Homo sapiens HSD17B4, Peroxisomal multifunctional enzyme type 2 (entries 1 to 259 of 1296)

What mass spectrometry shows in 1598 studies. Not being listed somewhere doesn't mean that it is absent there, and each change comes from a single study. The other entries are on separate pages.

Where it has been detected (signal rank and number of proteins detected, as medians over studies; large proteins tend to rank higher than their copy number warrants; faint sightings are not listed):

- pericytes [#36 of 6500 (1 study)]
- induced hepatocytes [#36 of 5900 (1 study)]
- Huh7 cells (Homo sapiens with MERS coronavirus) [#47 of 6900 (1 study)]
- OECM-1 cells [#61 of 6700 (1 study)]
- liver spheroids [#47 of 3700 (2 studies, 43 to 51)]
- Huh7 cells (Homo sapiens with SARS coronavirus) [#66 of 6500 (1 study)]
- pericytes (Homo sapiens with Human immunodeficiency virus 1 with Severe acute respiratory syndrome coronavirus 2) [#71 of 6500 (1 study)]
- proximal tubular epithelial cells [#71 of 6400 (1 study)]
- pericytes (Homo sapiens with Severe acute respiratory syndrome coronavirus 2) [#79 of 6500 (1 study)]
- HBLAK cells [#51 of 2400 (1 study)]
- C3A cells [#63 of 3400 (1 study)]
- stem cell-derived cerebral organoids [#91 of 5600 (1 study)]
- NUGC-4 cells [#65 of 2300 (1 study)]
- NCI-H929 cells [#130 of 8500 (1 study)]
- hepatocytes [#90 of 3500 (7 studies, 23 to 250)]
- LS180 cells [#160 of 11000 (1 study)]
- differentiated neural progenitor cells [#120 of 5900 (1 study)]
- astrocytes (Homo sapiens with Severe acute respiratory syndrome coronavirus 2) [#120 of 5600 (1 study)]
- hepatic stellate cells [#140 of 6400 (1 study)]
- liver [#120 of 4700 (21 studies, middle half 61 to 160)]
- astrocytes (Homo sapiens with Human immunodeficiency virus 1 with Severe acute respiratory syndrome coronavirus 2) [#130 of 5600 (1 study)]
- MKN45 cells [#86 of 2400 (1 study)]
- primary hepatocytes [#130 of 4900 (3 studies, 76 to 140)]
- valve interstitial cells [#160 of 7600 (1 study)]
- small intestine epithelium [#55 of 890 (1 study)]
- KM12L4a cells [#140 of 5600 (1 study)]
- enteroids [#150 of 6300 (1 study)]
- cervical squamous cell carcinoma cells [#150 of 6300 (1 study)]
- bladder cancer cell lines [#130 of 4900 (1 study)]
- PEO1 cells [#150 of 6300 (1 study)]
- liver microtissues [#72 of 1300 (1 study)]
- myospheres [#100 of 2500 (1 study)]
- LS1034 cells [#180 of 7900 (1 study)]
- N/TERT-1 keratinocytes [#170 of 6900 (1 study)]
- internal thoracic artery endothelial cells [#120 of 3000 (1 study)]
- Huh7 cells (Homo sapiens with Severe acute respiratory syndrome coronavirus 2) [#160 of 5900 (2 studies, 64 to 260)]
- acute myeloid leukemia cells [#140 of 4300 (1 study)]
- gastric tumor tissue [#83 of 1500 (1 study)]
- TEX cells [#180 of 6800 (1 study)]
- cultured adipocytes [#170 of 6000 (1 study)]
- osteoblasts [#190 of 7100 (1 study)]
- hepatic progenitor cells [#130 of 3400 (1 study)]
- Calu-3 cells [#200 of 7400 (2 studies, 58 to 340)]
- circulating osteoprogenitor cells [#120 of 2900 (1 study)]
- urothelial tumoroids [#140 of 3800 (1 study)]
- microglia [#200 of 7200 (1 study)]
- embryonic stem cells [#210 of 7100 (6 studies, 71 to 350)]
- JJN-3 cells [#230 of 8400 (1 study)]
- cortical organoids [#180 of 4800 (5 studies, 150 to 750)]
- hepatocyte-like cells [#150 of 3300 (1 study)]
- 293T cells (Homo sapiens with Severe acute respiratory syndrome coronavirus 2) [#220 of 7600 (1 study)]
- iPSC-derived neuronal cells [#220 of 7600 (1 study)]
- hepatocyte spheroids [#150 of 3200 (3 studies, 100 to 160)]
- colorectal cancer organoids [#180 of 4600 (4 studies, 53 to 440)]
- iPSC-derived macrophages [#180 of 4500 (4 studies, 110 to 300)]
- lung alveoli [#110 of 1700 (1 study)]
- brown adipocytes [#150 of 3100 (1 study)]
- monocytes (Homo sapiens with Zika virus) [#150 of 2800 (1 study)]
- bone marrow stromal stem cells [#170 of 3700 (1 study)]
- MCF7 and T47D cells [#240 of 7400 (1 study)]
- liver sinusoidal endothelial cells [#240 of 6800 (1 study)]
- monocyte-derived macrophages [#180 of 3900 (10 studies, middle half 160 to 320)]
- BT12 cells [#140 of 2400 (1 study)]
- LNCaP cells [#210 of 5000 (8 studies, middle half 170 to 250)]
- intestinal organoid monolayers (Homo sapiens with microbial community) [#240 of 6300 (1 study)]
- HepAD38 cells [#200 of 4400 (1 study)]
- Flp-In T-REx 293 cells [#270 of 8300 (1 study)]
- GSC456 glioblastoma stem cells [#250 of 7000 (1 study)]
- AML blasts [#230 of 5800 (2 studies, 190 to 270)]
- iPSC-derived microglia [#210 of 4800 (4 studies, 120 to 350)]
- Calu-3 cells (Homo sapiens with Severe acute respiratory syndrome coronavirus 2) [#260 of 7400 (4 studies, 85 to 440)]
- SNU-C5 cells (Homo sapiens with Escherichia coli) [#290 of 9100 (1 study)]
- A549-hACE2 cells [#250 of 6700 (1 study)]
- MDA-MB-415 cells [#200 of 4000 (1 study)]
- DKFZ-BT66 cells [#240 of 5700 (1 study)]
- BT-549 cells [#240 of 5900 (4 studies, 50 to 420)]
- HepaRG cells [#150 of 2200 (3 studies, 130 to 190)]
- Tig120 fibroblasts [#180 of 3500 (1 study)]
- adrenal medulla [#160 of 2400 (1 study)]
- luminal progenitor cells [#240 of 5800 (1 study)]
- A549-hACE2 cells (Homo sapiens with Severe acute respiratory syndrome coronavirus 2) [#260 of 6700 (1 study)]
- iPS cells [#190 of 3400 (5 studies, 140 to 670)]
- fibroblasts (Homo sapiens with human cytomegalovirus) [#260 of 6600 (1 study)]
- HFFF-TERT fibroblasts (Homo sapiens with Human betaherpesvirus 5) [#270 of 7000 (2 studies, 220 to 330)]
- SNU-C5 cells [#290 of 8000 (1 study)]
- glioblastoma stem cells [#180 of 2900 (2 studies, 110 to 250)]
- H4 cells [#240 of 5100 (1 study)]
- metastatic pancreatic ductal adenocarcinoma tumor [#280 of 7000 (1 study)]
- cultured cancer cells [#300 of 8300 (1 study)]
- D283 Med cells [#330 of 9600 (1 study)]
- macrophages [#200 of 3600 (2 studies, 160 to 250)]
- MFM223 and MDA-MB-231 cells [#280 of 6900 (1 study)]
- urothelial tumor cells [#210 of 3700 (1 study)]
- patient-derived tumoroids [#280 of 6600 (1 study)]
- intestinal epithelial cell monolayers [#260 of 5500 (1 study)]
- peripheral blood leukemia cells [#260 of 5600 (3 studies, 210 to 420)]
- Ewing sarcoma cells [#300 of 7300 (1 study)]
- THP-1 cells (Homo sapiens with Semliki Forest virus) [#240 of 4900 (1 study)]
- colon goblet cells [#280 of 6800 (1 study)]
- liver metastasis [#290 of 7000 (1 study)]
- THP-1 macrophages (Homo sapiens with Vaccinia virus) [#300 of 7200 (1 study)]
- fibroblasts (Homo sapiens with Human betaherpesvirus 5) [#290 of 6900 (1 study)]
- oocytes [#150 of 1900 (1 study)]
- adrenal gland [#280 of 6300 (3 studies, 150 to 290)]
- osteosarcoma cells [#300 of 7100 (1 study)]
- 3D bone model [#210 of 3300 (1 study)]
- 1411H cells [#170 of 2100 (1 study)]
- retinal pigment epithelium [#310 of 7100 (1 study)]
- iPSC-derived cardiac cells [#300 of 6800 (1 study)]
- sonicate fluid [#190 of 2700 (1 study)]
- HFFF-TERT fibroblasts (Homo sapiens with human cytomegalovirus) [#280 of 5800 (1 study)]
- kidney cortex [#250 of 4600 (2 studies, 200 to 300)]
- pancreatic duct-like organoids [#260 of 5200 (2 studies, 250 to 280)]
- SW1463 cells [#340 of 8600 (1 study)]
- skin mast cells [#200 of 2900 (1 study)]
- H9 embryonic stem cells [#250 of 4600 (1 study)]
- endothelial cells [#240 of 4300 (1 study)]
- prostate tumor orthograft (Homo sapiens with Mus musculus) [#200 of 3000 (1 study)]
- OV231 cells [#320 of 7200 (1 study)]
- prostate tumor xenograft [#150 of 1500 (1 study)]
- adipocytes [#230 of 3700 (2 studies, 64 to 400)]
- TT cells [#340 of 8100 (1 study)]
- RPMI-8226 cells [#270 of 4900 (3 studies, 93 to 1100)]
- lung tumor [#260 of 4700 (5 studies, 220 to 700)]
- hESC-derived organoids [#320 of 7200 (1 study)]
- NALM-6 cells [#350 of 8100 (1 study)]
- giant cell tumor of bone cells [#320 of 7000 (1 study)]
- induced pluripotent stem cells [#320 of 7000 (20 studies, middle half 180 to 400)]
- TIG-3 cells [#320 of 6700 (1 study)]
- HFFF2 cells (Homo sapiens with Human betaherpesvirus 5) [#320 of 6800 (1 study)]
- jejunal enterocytes [#300 of 6200 (1 study)]
- tumor-associated macrophages [#270 of 4700 (2 studies, 170 to 360)]
- MCF7-TR cells [#220 of 3100 (1 study)]
- ME-1 cells [#300 of 5800 (1 study)]
- mammary xenograft tumor (Homo sapiens with Mus musculus) [#360 of 8100 (1 study)]
- alveoli [#150 of 1400 (1 study)]
- metastatic tumor [#180 of 2100 (1 study)]
- Caco-2 cells (Homo sapiens with Severe acute respiratory syndrome coronavirus 2) [#290 of 5100 (4 studies, 250 to 430)]
- Hep3B2.1-7 cells [#330 of 6600 (1 study)]
- pleura [#300 of 5500 (1 study)]
- granulosa cells [#260 of 4000 (4 studies, 130 to 620)]
- bone marrow mesenchymal stem cells [#260 of 4000 (3 studies, 250 to 1000)]
- LNCaP AI cells [#340 of 6700 (1 study)]
- MRC-5 cells (Homo sapiens with Simian adenovirus Y25 with Severe acute respiratory syndrome coronavirus 2) [#320 of 5900 (1 study)]
- MDA-MB-231-LM2 cells [#310 of 5600 (1 study)]
- perirhinal cortex [#290 of 4900 (1 study)]
- Huh-7 Lunet cells [#220 of 2700 (1 study)]
- NCM460 cells [#150 of 1300 (1 study)]
- urothelial cells [#360 of 7500 (1 study)]
- bile duct [#280 of 4600 (1 study)]
- ReN-derived astrocytes [#200 of 2300 (1 study)]
- iris [#220 of 2800 (1 study)]
- BPH1 cells [#170 of 1600 (1 study)]
- skin-derived mast cells [#270 of 4100 (1 study)]
- iPSC-derived cardioids [#290 of 4600 (1 study)]
- urothelial cells (Homo sapiens with BK polyomavirus) [#370 of 7500 (1 study)]
- MDA-MB-468 cells [#320 of 5600 (5 studies, 110 to 560)]
- kidney tubulointerstitium [#360 of 6800 (1 study)]
- kidney tubules [#310 of 5000 (1 study)]
- SU.86.86 cells [#390 of 7900 (1 study)]
- gastric cancer cell lines [#380 of 7500 (1 study)]
- epidermis [#190 of 1900 (5 studies, 150 to 1200)]
- SaOS-2 cells [#370 of 7000 (1 study)]
- SK-N-SH cells (Homo sapiens with Severe acute respiratory syndrome coronavirus 2) [#300 of 4600 (1 study)]
- jejunal enteroids [#360 of 6700 (1 study)]
- low-grade serous ovarian cancer cells [#260 of 3400 (1 study)]
- epithelium overlying fibroblastic foci [#220 of 2500 (1 study)]
- iPSC-derived neural cells [#410 of 8300 (1 study)]
- NT2-D1 cells [#310 of 4800 (1 study)]
- skeletal muscle myotubes [#260 of 3400 (2 studies, 110 to 420)]
- platelets [#250 of 3100 (7 studies, 180 to 1200)]
- GP2d cells [#360 of 6200 (1 study)]
- HFE145 cells [#220 of 2400 (1 study)]
- LNCaP-abl cells [#200 of 1900 (1 study)]
- iPSC-derived cortical neurons [#340 of 5500 (2 studies, 250 to 420)]
- ovarian clear cell carcinoma cells [#360 of 6100 (1 study)]
- Hs 578T cells [#340 of 5600 (2 studies, 210 to 470)]
- 293T cells [#330 of 5400 (2 studies, 220 to 450)]
- QBI-293 cells [#380 of 7000 (1 study)]
- cancer cell lines [#380 of 6900 (2 studies, 260 to 500)]
- Caco-2 cells [#320 of 4900 (6 studies, 95 to 1000)]
- SU-DIPGXIII cells [#230 of 2600 (1 study)]
- 1321N1 cells [#480 of 11000 (1 study)]
- ileum [#270 of 3500 (1 study)]
- BT-474 cells [#350 of 5800 (4 studies, 110 to 760)]
- LS174T cells [#320 of 4700 (2 studies, 260 to 370)]
- K029A cells [#380 of 6600 (1 study)]
- SIG-M5 cells [#350 of 5800 (1 study)]
- CHLA-266 cells [#240 of 2700 (1 study)]
- SK-N-SH cells [#270 of 3300 (1 study)]
- KM12 cells [#350 of 5500 (2 studies, 260 to 430)]
- U1 cells (Homo sapiens with Human immunodeficiency virus 1) [#380 of 6400 (1 study)]
- PSN1 cells [#440 of 8900 (1 study)]
- Ishikawa cells [#340 of 5400 (2 studies, 220 to 470)]
- OKF6/TERT1 cells [#300 of 4100 (1 study)]
- colorectal tumor [#300 of 4000 (5 studies, 230 to 750)]
- HSMM-C3 cells [#300 of 4100 (1 study)]
- SK-MEL-28 cells [#400 of 7000 (2 studies)]
- iPSC-derived endothelial cells [#390 of 6700 (1 study)]
- SW1710 cells [#240 of 2500 (1 study)]
- VCaP cells [#380 of 6300 (2 studies, 360 to 400)]
- RMG-1 cells [#240 of 2500 (1 study)]
- NCI-H838 cells [#270 of 3100 (1 study)]
- NCI-H292 cells [#220 of 2000 (1 study)]
- HFF-1 cells (Homo sapiens with Human betaherpesvirus 5) [#350 of 5100 (1 study)]
- placenta barrier model [#410 of 7000 (1 study)]
- jejunal mucosa [#400 of 6400 (1 study)]
- colon organoids [#290 of 3300 (3 studies, 140 to 580)]
- kidney tubular epithelial cells [#480 of 9200 (1 study)]
- HepG2 cells [#380 of 5800 (21 studies, middle half 210 to 560)]
- peripheral blood AML blasts [#370 of 5500 (1 study)]
- vertebra bone marrow [#370 of 5400 (1 study)]
- OVCAR-3 cells [#430 of 7300 (3 studies, 140 to 800)]
- MKN cells [#240 of 2200 (1 study)]
- HT-29 cells [#430 of 7100 (6 studies, 110 to 640)]
- PNT1A cells [#370 of 5300 (1 study)]
- ML-2 cells [#390 of 5800 (1 study)]
- AML cells [#400 of 6000 (3 studies, 340 to 410)]
- SUIT-2.028 cells [#210 of 1700 (1 study)]
- colorectal adenoma [#370 of 5200 (2 studies, 360 to 380)]
- VL-17A cells [#400 of 6100 (1 study)]
- tumor [#410 of 6200 (1 study)]
- OCI-Ly1 cells [#460 of 7900 (1 study)]
- adipose tissue mast cells [#280 of 3000 (1 study)]
- renal proximal tubular epithelial cells [#450 of 7500 (1 study)]
- OE19 cells [#300 of 3200 (1 study)]
- chorionic villi [#180 of 1100 (2 studies, 160 to 200)]
- HCCLM3 cells [#400 of 5800 (1 study)]
- differentiated neurons [#300 of 3200 (1 study)]
- VM-Cub-1 cells [#260 of 2400 (1 study)]
- SK-N-SH cells (Homo sapiens with West Nile virus) [#300 of 3200 (1 study)]
- CD34+ bone marrow cells [#340 of 4100 (1 study)]
- bone marrow leukemic blasts [#250 of 2200 (1 study)]
- brain organoids (Homo sapiens with Oropouche virus) [#390 of 5200 (1 study)]
- pancreatic tumor epithelium [#300 of 3200 (1 study)]
- Huh7 cells [#440 of 6500 (14 studies, middle half 190 to 620)]
- lymphoblastoid cells [#320 of 3600 (2 studies, 300 to 350)]
- prefrontal cortex [#500 of 8500 (1 study)]
- skin organoid epidermis [#450 of 7100 (1 study)]
- nasal epithelium ALI culture (Homo sapiens with Severe acute respiratory syndrome coronavirus 2) [#360 of 4300 (1 study)]
- SK-N-SH cells (Homo sapiens with Japanese encephalitis virus) [#310 of 3200 (1 study)]
- HBEC3-KT cells [#370 of 4600 (1 study)]
- low-grade serous ovarian carcinoma cell lines [#410 of 5500 (1 study)]
- THP-1 macrophages [#350 of 4000 (10 studies, middle half 300 to 450)]
- alveolar type 2 epithelial cells [#280 of 2600 (1 study)]
- gingival epithelial cells [#190 of 1100 (1 study)]
- iPSC-derived retinal pigment epithelium [#480 of 7600 (1 study)]
- RH36 cells [#360 of 4300 (1 study)]
- nasal epithelium ALI culture [#370 of 4300 (1 study)]
- LM3 cells [#410 of 5300 (1 study)]
- peripheral blood mononuclear cells [#440 of 5900 (5 studies, 160 to 1100)]
- CA1 region of hippocampus [#410 of 5300 (1 study)]
- C-28/I2 cells [#350 of 3800 (1 study)]
- Mono-Mac-6 cells [#440 of 6000 (1 study)]
- PL-21 cells [#440 of 5700 (1 study)]
- T47D cells [#370 of 4300 (8 studies, middle half 270 to 520)]
- renal proximal tubular epithelial cells (Homo sapiens with BK polyomavirus) [#500 of 7500 (1 study)]
- GAMG cells [#480 of 7000 (2 studies, 470 to 490)]
- THP-1 cells [#380 of 4400 (19 studies, middle half 330 to 590)]